Metabolites identified in chocolate mint leaves (Mentha × piperita)

Leaves of chocolate mint, a cultivar of peppermint, were extracted and analysed by untargeted liquid chromatography with tandem mass spectrometry in a broad food survey. Compound names come from library matching of fragment spectra, and the volatile terpenes that give mint its aroma are poorly captured by this method.

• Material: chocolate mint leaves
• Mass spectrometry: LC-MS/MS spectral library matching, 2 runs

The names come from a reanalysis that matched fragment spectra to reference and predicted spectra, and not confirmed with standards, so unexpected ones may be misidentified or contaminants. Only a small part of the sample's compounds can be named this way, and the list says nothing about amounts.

molecule	runs seen in
12-Hydroxyjasmonic acid	2/2
5-Demethylnobiletin	2/2
Phenylalanine	2/2
Sakuranetin	2/2
Tryptophan	2/2

Sakuranetin and a demethylated polymethoxyflavone match are methylated flavonoids, a class that mints are known to accumulate on their leaf surfaces. 12-Hydroxyjasmonic acid is a breakdown product of the plant stress hormone jasmonic acid.